# Hdac3 (Histone deacetylase 3), Mus musculus

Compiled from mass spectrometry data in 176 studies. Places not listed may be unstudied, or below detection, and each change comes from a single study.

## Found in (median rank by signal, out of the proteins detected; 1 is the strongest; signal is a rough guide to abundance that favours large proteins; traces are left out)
- γδT17 cells; no. 1800 of 6100 (1 study)
- naive CD4+ T cells; no. 1700 of 4500 (1 study)
- KP-1 cells; no. 1600 of 3600 (1 study)
- MH22a cells; no. 2300 of 6300 (1 study)
- T cells; no. 2500 of 6800 (2 studies, 1500 to 3400)
- activated splenocytes; no. 2300 of 5000 (1 study)
- KPK cells; no. 2000 of 3700 (1 study)
- Th2 cells; no. 2800 of 7200 (2 studies, 2400 to 3300)
- lymph node T cells; no. 2800 of 7000 (1 study)
- primary myoblasts; no. 2600 of 6000 (1 study)
- spinal cord neural stem cells; no. 2500 of 5400 (1 study)
- posterior presomitic mesoderm; no. 3100 of 7400 (1 study)
- spinal cord macrophages; no. 3300 of 8400 (1 study)
- ML-1 cells; no. 3100 of 7000 (1 study)
- somites; no. 3200 of 7500 (1 study)
- microglia; no. 3000 of 6700 (6 studies, 2100 to 4800)
- IMG microglial cells; no. 3300 of 7700 (2 studies, 2800 to 3800)
- anterior presomitic mesoderm; no. 3200 of 7500 (1 study)
- iKras PDAC cells; no. 2700 of 5100 (1 study)
- pancreatic cancer cells; no. 3200 of 7100 (1 study)
- podocytes; no. 3300 of 7400 (1 study)
- activated B cells; no. 3400 of 7800 (2 studies, 2800 to 4000)
- cortical neurons; no. 3300 of 6900 (1 study)
- muscle stem cells; no. 3300 of 6900 (1 study)
- thymus; no. 3500 of 7900 (2 studies, 3200 to 3800)
- mIMCD3 cells; no. 2900 of 5400 (1 study)
- MIN6 cells; no. 3700 of 8300 (1 study)
- retinal progenitor cells; no. 2800 of 4700 (1 study)
- ovary; no. 3400 of 6900 (2 studies, 3200 to 3600)
- activated CD4+ T cells; no. 2800 of 4600 (2 studies, 2500 to 3100)
- embryo head; no. 3500 of 7400 (1 study)
- blood progenitor cells; no. 3800 of 8300 (1 study)
- CD4+ T cells; no. 3500 of 7100 (6 studies, 2400 to 4500)
- lung neutrophils; no. 2800 of 4200 (1 study)
- neocortex; no. 3100 of 5100 (1 study)
- astrocytes; no. 3400 of 6200 (1 study)
- MEF cells; no. 3100 of 5100 (1 study)
- spleen B cells; no. 3300 of 5900 (2 studies, 3000 to 3600)
- B cells; no. 3600 of 6800 (2 studies, 3400 to 3700)
- hepatoma cells; no. 4000 of 8600 (1 study)
- Ba/F3 cells; no. 3200 of 5300 (2 studies, 2500 to 3900)
- hematopoietic progenitor cells; no. 3600 of 6600 (1 study)
- bone marrow; no. 3900 of 7600 (2 studies, 3600 to 4100)
- forebrain excitatory neurons; no. 3000 of 4700 (1 study)
- kidney medullary cells; no. 2900 of 4200 (1 study)
- gonadal white adipocytes; no. 3900 of 7600 (1 study)
- CD8+ T cells; no. 3800 of 6800 (9 studies, middle half 3000 to 3800)
- pancreatic cancer organoids; no. 3300 of 5100 (1 study)
- retina; no. 3900 of 7300 (3 studies, 3800 to 5400)
- embryonic stem cells; no. 3800 of 6600 (8 studies, middle half 3400 to 3900)
- spinal cord stem cell cultures; no. 3200 of 4900 (1 study)
- head; no. 3500 of 5800 (1 study)
- fibroblasts; no. 4200 of 7900 (1 study)
- thoracic aorta; no. 4200 of 7900 (1 study)
- AML12 cells; no. 3600 of 5800 (2 studies, 2800 to 4300)
- AML cells; no. 3500 of 5600 (1 study)
- lung adenocarcinoma cells; no. 3600 of 5500 (1 study)
- embryo; no. 3600 of 5700 (1 study)
- embryonic fibroblasts; no. 4000 of 6900 (11 studies, middle half 3600 to 4400)
- LM3 cells; no. 3700 of 5800 (1 study)
- cytotoxic T cells; no. 3900 of 6600 (5 studies, 3300 to 4300)
- C2C12 cells; no. 3800 of 6100 (2 studies, 2900 to 4700)
- MutuDC cells; no. 3900 of 6400 (1 study)
- hepatocytes; no. 4300 of 7700 (2 studies, 3900 to 4700)
- colon epithelial cells; no. 4200 of 7300 (2 studies, 4100 to 4300)
- dorsal root ganglion; no. 4600 of 8800 (2 studies, 4500 to 4800)
- pancreatic epithelial cells; no. 3700 of 5400 (1 study)
- liver; no. 4400 of 7600 (8 studies, middle half 4200 to 4500)
- glomeruli; no. 5000 of 9700 (1 study)
- intestinal epithelial cells; no. 4300 of 7300 (1 study)
- gastruloids; no. 3800 of 5500 (1 study)
- subcutaneous adipose tissue; no. 4800 of 8700 (1 study)
- sciatic nerve; no. 4300 of 6800 (2 studies, 3500 to 5000)
- brain endothelial cells; no. 4400 of 7200 (1 study)
- spermatogonia; no. 4400 of 7300 (1 study)
- striatum; no. 4900 of 8800 (1 study)
- N9 microglia; no. 4200 of 6300 (1 study)
- B16-F10 cells; no. 4500 of 7400 (1 study)
- hypothalamus; no. 4300 of 6600 (2 studies, 3700 to 4900)
- paw skin; no. 4500 of 6900 (2 studies, 4300 to 4600)
- Neuro-2a cells; no. 4600 of 7200 (2 studies, 4400 to 4800)
- visceral adipose tissue; no. 5100 of 8700 (1 study)
- Hepa 1-6 cells; no. 4800 of 7800 (1 study)
- kidney tubules; no. 4400 of 6600 (1 study)
- NIH-3T3 cells; no. 4500 of 6800 (2 studies, 4400 to 4600)
- peritoneal macrophages; no. 4500 of 6800 (1 study)
- bone marrow-derived macrophages; no. 4500 of 6500 (3 studies, 4300 to 4500)
- lung fibroblasts; no. 4700 of 7100 (1 study)
- forebrain; no. 4900 of 7600 (1 study)
- testis; no. 5200 of 8400 (3 studies, 3200 to 6000)
- spermatocytes; no. 4700 of 7000 (1 study)
- cerebral cortex; no. 5000 of 7700 (2 studies, 4400 to 5700)
- pluripotent stem cells; no. 4900 of 7000 (1 study)
- primary neurons; no. 5600 of 9200 (1 study)
- brown adipose tissue; no. 5300 of 7900 (1 study)
- stomach; no. 5300 of 7700 (1 study)
- spleen; no. 5400 of 7900 (4 studies, 4600 to 5700)
- kidney; no. 5600 of 8200 (3 studies, 3500 to 6300)
- brain; no. 5900 of 8900 (4 studies, 3800 to 6600)
- colon; no. 5900 of 8800 (3 studies, 4400 to 6900)
- kidney glomerulus; no. 6100 of 8800 (1 study)
- thalamus; no. 6100 of 8800 (1 study)
- lung; no. 6300 of 9100 (3 studies, 4900 to 6800)

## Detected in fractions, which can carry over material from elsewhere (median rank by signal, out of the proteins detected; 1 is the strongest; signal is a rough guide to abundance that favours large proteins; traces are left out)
- lung, extracellular vesicles; no. 61 of 3600 (1 study)
- C2C12 cells, nucleus; no. 1500 of 5800 (1 study)
- bone marrow, membranes; no. 1900 of 8900 (1 study)

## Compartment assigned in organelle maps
- cytoplasm; liver

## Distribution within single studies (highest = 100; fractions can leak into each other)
- microglia 100, cultured microglia 21, BV-2 cells 11
- sciatic nerve 100, dorsal root ganglion 67, paw skin 60, dorsal spinal cord 41

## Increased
- mTOR inhibitor (2 days) vs normal E4.5 — single pre-implantation mouse embryos — 1.7-fold (n=5)
- wild-type C. rodentium-attached cells (6 dpi) vs uninfected — EpCAM+ colonic epithelial cells sorted from distal colon of C57BL/6 mice — 1.5-fold (n=3)
- CRM12 C. rodentium-attached cells (6 dpi) vs uninfected — EpCAM+ colonic epithelial cells sorted from distal colon of C57BL/6 mice — 1.6-fold (n=3)
- Ndufs4 knockout vs non-targeting control — allograft tumors of mouse melanoma cells grown in C57BL/6 mice — 1.7-fold (n=4)

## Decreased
- activated vs naive — primary B cells from mouse lymph nodes — 1.7-fold (n=3)
- 2iL to serum/LIF for 1 day vs 2iL — mouse E14Tg2a embryonic stem cells — 1.6-fold (n=3)
- 6-AN/Cys@ZIF-8 (24 h) vs untreated — mouse Hepa1-6 hepatoma cells — 1.6-fold (n=4)
- 4 weeks vs 1 week of age — kidney of C57BL/6J mice — 1.8-fold (n=10)
- zygotene vs leptotene spermatocytes — sorted male germ cells from mouse testis — 1.6-fold (n=3)
- cold (5 °C) vs thermoneutral (30 °C), 3 weeks — subcutaneous white adipose tissue of male C57BL/6J mice — 1.7-fold (n=5)

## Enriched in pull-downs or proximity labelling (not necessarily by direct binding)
- emGFP-RBM15 pull-down (doxycycline-induced) vs uninduced control pull-down — anti-GFP pull-downs from nuclear extracts of mouse embryonic stem cells carrying inducible emGFP-RBM15 — 2.9-fold (n=2)
- biotin-labelled p300 proximity pull-down vs no-biotin control — streptavidin pull-downs from mouse gastruloids expressing a p300 proximity-labelling fusion — 6-fold (n=3)
- PROX1 pull-down vs control IgG — anti-PROX1 and control IgG chromatin pull-downs from crosslinked nuclear extracts of liver of adult C57BL/6N mice — quantified only in PROX1 (n=4)
- anti-TBL1XR1 pull-down vs anti-FLAG control pull-down — anti-TBL1XR1 pull-downs from mouse MIN6 insulinoma cells vs anti-FLAG control pull-downs from mouse MIN6 insulinoma cells — 7-fold (n=4)
- wild-type Cplx4 peptide pull-down vs SNARE-binding-deficient mutant Cplx4 peptide pull-down — Cplx4 peptide affinity purifications from detergent extracts of adult mouse retina — 3.9-fold (n=6, technical repeats)

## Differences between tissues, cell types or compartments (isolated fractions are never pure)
- nucleus vs cytosol — mouse neural stem cells — 1.6-fold higher (n=4)

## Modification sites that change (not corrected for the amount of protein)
- S74 phosphorylation (O88895): Ybx1 shRNA knockdown vs non-targeting shRNA — mouse Ba/F3 pro-B cells expressing JAK2 V617F — 1.8-fold lower (n=4)